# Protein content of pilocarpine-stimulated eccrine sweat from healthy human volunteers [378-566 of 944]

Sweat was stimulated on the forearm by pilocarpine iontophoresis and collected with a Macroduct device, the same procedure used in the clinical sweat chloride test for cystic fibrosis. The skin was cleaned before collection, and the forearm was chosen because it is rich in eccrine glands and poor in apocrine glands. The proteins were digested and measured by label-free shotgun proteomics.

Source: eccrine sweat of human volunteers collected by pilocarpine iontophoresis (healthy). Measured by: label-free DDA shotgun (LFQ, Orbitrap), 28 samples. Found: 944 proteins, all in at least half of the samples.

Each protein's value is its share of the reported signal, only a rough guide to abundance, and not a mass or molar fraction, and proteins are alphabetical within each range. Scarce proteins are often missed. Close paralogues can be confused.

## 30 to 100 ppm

| gene | protein name |
| --- | --- |
| ACP3 | Prostatic acid phosphatase |
| ADH5 | Alcohol dehydrogenase class-3 |
| AGRN | Agrin |
| AHNAK | Neuroblast differentiation-associated protein AHNAK |
| AKR1C1/AKR1C3 | Aldo-keto reductase family 1 member C1 |
| AMY2B/AMY2A | Alpha-amylase 2B |
| ANXA4 | Annexin A4 |
| APP | Amyloid-beta precursor protein |
| ATIC | Bifunctional purine biosynthesis protein ATIC |
| ATP6V1A | V-type proton ATPase catalytic subunit A |
| B4GALT1 | Beta-1,4-galactosyltransferase 1 |
| BANF1 | Barrier-to-autointegration factor |
| CA6 | Carbonic anhydrase 6 |
| CAMK2D | Calcium/calmodulin-dependent protein kinase type II subunit delta |
| CAP1 | Adenylyl cyclase-associated protein 1 |
| CAPN2 | Calpain-2 catalytic subunit |
| CAPZB | F-actin-capping protein subunit beta |
| CCN3 | CCN family member 3 |
| CCZ1/CCZ1B | Vacuolar fusion protein CCZ1 homolog |
| CD55 | Complement decay-accelerating factor |
| CEACAM7 | Cell adhesion molecule CEACAM7 |
| CHI3L1 | Chitinase-3-like protein 1 |
| CHL1 | Neural cell adhesion molecule L1-like protein |
| CKB | Creatine kinase B-type |
| CLTC | Clathrin heavy chain 1 |
| CMPK1 | UMP-CMP kinase |
| CPQ | Carboxypeptidase Q |
| CRABP2 | Cellular retinoic acid-binding protein 2 |
| CRISP3 | Cysteine-rich secretory protein 3 |
| CTSL | Procathepsin L |
| CUTA | Protein CutA |
| CYCS | Cytochrome c |
| DCXR | L-xylulose reductase |
| DDAH2 | Putative hydrolase DDAH2 |
| DOCK1 | Dedicator of cytokinesis protein 1 |
| EML2 | Echinoderm microtubule-associated protein-like 2 |
| ENDOD1 | Endonuclease domain-containing 1 protein |
| EPHX2 | Bifunctional epoxide hydrolase 2 |
| ERP44 | Endoplasmic reticulum resident protein 44 |
| ESD | S-formylglutathione hydrolase |
| EZR | Ezrin |
| FBLN5 | Fibulin-5 |
| FBP1 | Fructose-1,6-bisphosphatase 1 |
| FDPS | Farnesyl pyrophosphate synthase |
| FSCN1 | Fascin |
| GLG1 | Golgi apparatus protein 1 |
| GNPTG | N-acetylglucosamine-1-phosphotransferase subunit gamma |
| GPD1L | Glycerol-3-phosphate dehydrogenase 1-like protein |
| GPHN | Gephyrin |
| GPLD1 | Phosphatidylinositol-glycan-specific phospholipase D |
| GPT | Alanine aminotransferase 1 |
| GRHPR | Glyoxylate reductase/hydroxypyruvate reductase |
| GSTK1 | Glutathione S-transferase kappa 1 |
| GSTO1 | Glutathione S-transferase omega-1 |
| IL1A | Interleukin-1 alpha |
| IL1RN | Interleukin-1 receptor antagonist protein |
| IMPA2 | Inositol monophosphatase 2 |
| KLK10 | Kallikrein-10 |
| KRT23 | Keratin, type I cytoskeletal 23 |
| KRT83 | Keratin, type II cuticular Hb3 |
| LACRT | Extracellular glycoprotein lacritin |
| LCN2 | Neutrophil gelatinase-associated lipocalin |
| LMNA | Prelamin-A/C |
| MAN1A1 | Mannosyl-oligosaccharide 1,2-alpha-mannosidase IA |
| MAN2A1 | Alpha-mannosidase 2 |
| MB | Myoglobin |
| ME1 | NADP-dependent malic enzyme |
| MEMO1 | Protein MEMO1 |
| MGAT1 | Alpha-1,3-mannosyl-glycoprotein 2-beta-N-acetylglucosaminyltransferase |
| NPC1 | NPC intracellular cholesterol transporter 1 |
| NSD1 | Histone-lysine N-methyltransferase, H3 lysine-36 specific |
| OPLAH | 5-oxoprolinase |
| PCBD1 | Pterin-4-alpha-carbinolamine dehydratase |
| PDXK | Pyridoxal kinase |
| PGLS | 6-phosphogluconolactonase |
| PGM1 | Phosphoglucomutase-1 |
| PIGR | Polymeric immunoglobulin receptor |
| PNP | Purine nucleoside phosphorylase |
| PPA1 | Inorganic pyrophosphatase |
| PRKCSH | Glucosidase 2 subunit beta |
| PROM1 | Prominin-1 |
| PSMB4 | Proteasome subunit beta type-4 |
| PSME1 | Proteasome activator complex subunit 1 |
| PSME2 | Proteasome activator complex subunit 2 |
| PSPH | Phosphoserine phosphatase |
| REXO2 | Oligoribonuclease, mitochondrial |
| RHOA/RHOC | Transforming protein RhoA |
| RIDA | 2-iminobutanoate/2-iminopropanoate deaminase |
| RNF13 | E3 ubiquitin-protein ligase RNF13 |
| RO60 | RNA-binding protein RO60 |
| RPIA | Ribose-5-phosphate isomerase |
| RPLP2 | Large ribosomal subunit protein P2 |
| RPS16 | Small ribosomal subunit protein uS9 |
| SCGB2A1 | Mammaglobin-B |
| SDC4 | Syndecan-4 |
| SLC12A2 | Solute carrier family 12 member 2 |
| ST13/ST13P5 | Hsc70-interacting protein |
| ST6GAL1 | Beta-galactoside alpha-2,6-sialyltransferase 1 |
| SYNGR2 | Synaptogyrin-2 |
| TAGLN2 | Transgelin-2 |
| TATDN1 | Deoxyribonuclease TATDN1 |
| TINAGL1 | Tubulointerstitial nephritis antigen-like |
| TMEM106B | Transmembrane protein 106B |
| TSPAN6 | Tetraspanin-6 |
| UBE2V1/UBE2V2 | Ubiquitin-conjugating enzyme E2 variant 1 |
| UGP2 | UTP--glucose-1-phosphate uridylyltransferase |
| UQCRH | Cytochrome b-c1 complex subunit 6, mitochondrial |
| VAT1 | Synaptic vesicle membrane protein VAT-1 homolog |
| VSIG10L | V-set and immunoglobulin domain-containing protein 10-like |
| WBP2 | WW domain-binding protein 2 |

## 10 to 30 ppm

| gene | protein name |
| --- | --- |
| ACE | Angiotensin-converting enzyme |
| ACLY | ATP-citrate synthase |
| ACP1 | Low molecular weight phosphotyrosine protein phosphatase |
| ADIRF | Adipogenesis regulatory factor |
| AGL | Glycogen debranching enzyme |
| AHCYL1/AHCYL2 | S-adenosylhomocysteine hydrolase-like protein 1 |
| ALOXE3 | Hydroperoxide isomerase ALOXE3 |
| ARSA | Arylsulfatase A |
| ATP6V1B1 | V-type proton ATPase subunit B, kidney isoform |
| B4GAT1 | Beta-1,4-glucuronyltransferase 1 |
| C1RL | Complement C1r subcomponent-like protein |
| CCS | Copper chaperone for superoxide dismutase |
| CCT6A | T-complex protein 1 subunit zeta |
| CCT8 | T-complex protein 1 subunit theta |
| CDH1 | Cadherin-1 |
| CHI3L2 | Chitinase-3-like protein 2 |
| COX16 | Cytochrome c oxidase assembly protein COX16 homolog, mitochondrial |
| CPD | Carboxypeptidase D |
| CST4 | Cystatin-S |
| CYB5R2 | NADH-cytochrome b5 reductase 2 |
| DDT/DDTL | D-dopachrome decarboxylase |
| DNASE1L2 | Deoxyribonuclease-1-like 2 |
| DNER | Delta and Notch-like epidermal growth factor-related receptor |
| DSTN | Destrin |
| EIF4A1 | Eukaryotic initiation factor 4A-I |
| EIF5A/EIF5A2/EIF5AL1 | Eukaryotic translation initiation factor 5A-1 |
| FAH | Fumarylacetoacetase |
| FAM3B | Protein FAM3B |
| FGFBP2 | Fibroblast growth factor-binding protein 2 |
| FKBP1A | Peptidyl-prolyl cis-trans isomerase FKBP1A |
| FSTL1 | Follistatin-related protein 1 |
| GALNT1 | Polypeptide N-acetylgalactosaminyltransferase 1 |
| GFUS | GDP-L-fucose synthase |
| HNMT | Histamine N-methyltransferase |
| HSPA4 | Heat shock 70 kDa protein 4 |
| HSPE1 | 10 kDa heat shock protein, mitochondrial |
| INHBB | Inhibin beta B chain |
| JCHAIN | Immunoglobulin J chain |
| LGALS1 | Galectin-1 |
| LTA4H | Leukotriene A-4 hydrolase |
| M6PR | Cation-dependent mannose-6-phosphate receptor |
| MAN2B2 | Epididymis-specific alpha-mannosidase |
| MANBA | Beta-mannosidase |
| MBTPS1 | Membrane-bound transcription factor site-1 protease |
| MMP7 | Matrilysin |
| MTPN | Myotrophin |
| NANS | N-acetylneuraminate-9-phosphate synthase |
| NIBAN1 | Protein Niban 1 |
| NIT2 | Omega-amidase NIT2 |
| OTUB1 | Ubiquitin thioesterase OTUB1 |
| PABPC3 | Polyadenylate-binding protein 3 |
| PAFAH1B1 | Platelet-activating factor acetylhydrolase IB subunit beta |
| PAICS | Bifunctional phosphoribosylaminoimidazole carboxylase/phosphoribosylaminoimidazole succinocarboxamide synthetase |
| PAM | Peptidyl-glycine alpha-amidating monooxygenase |
| PPL | Periplakin |
| PPP2R1A | Serine/threonine-protein phosphatase 2A 65 kDa regulatory subunit A alpha isoform |
| PSMB8 | Proteasome subunit beta type-8 |
| PTGES3 | Prostaglandin E synthase 3 |
| PURA | Transcriptional activator protein Pur-alpha |
| QDPR | Dihydropteridine reductase |
| RAB1B/RAB1A/RAB1C | Ras-related protein Rab-1B |
| RAD23B | UV excision repair protein RAD23 homolog B |
| RNASE4 | Ribonuclease 4 |
| RNPEP | Aminopeptidase B |
| RPL22 | Large ribosomal subunit protein eL22 |
| RPSA | Small ribosomal subunit protein uS2 |
| S100A11 | Protein S100-A11 |
| SDC1 | Syndecan-1 |
| SEC61A1/SEC61A2 | Protein transport protein Sec61 subunit alpha isoform 1 |
| SERPINB5 | Serpin B5 |
| SH3BGRL | Adapter SH3BGRL |
| SLPI | Antileukoproteinase |
| SMPDL3A | Cyclic GMP-AMP phosphodiesterase SMPDL3A |
| SPINT1 | Kunitz-type protease inhibitor 1 |
| SSR1 | Translocon-associated protein subunit alpha |
| SYPL1 | Synaptophysin-like protein 1 |
| TXNDC17 | Thioredoxin domain-containing protein 17 |
| TXNL4A | Thioredoxin-like protein 4A |
| ZG16B | Pancreatic adenocarcinoma up-regulated factor |